Tb927.6.2780 (U3 small nuclear ribonucleoprotein (snRNP), putative) in Trypanosoma brucei

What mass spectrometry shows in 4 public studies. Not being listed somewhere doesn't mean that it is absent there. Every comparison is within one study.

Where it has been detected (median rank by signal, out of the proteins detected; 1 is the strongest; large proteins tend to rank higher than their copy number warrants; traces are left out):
  cultured cells: rank 1700 of 3900 (2 studies, 1600 to 1800)
  bloodstream form: rank 2100 of 3900 (1 study)

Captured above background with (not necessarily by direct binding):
  Y14-TurboID pull-down vs parental control — streptavidin pull-downs from soluble fraction of Trypanosoma brucei procyclic cells — quantified only in Y14 (n=2)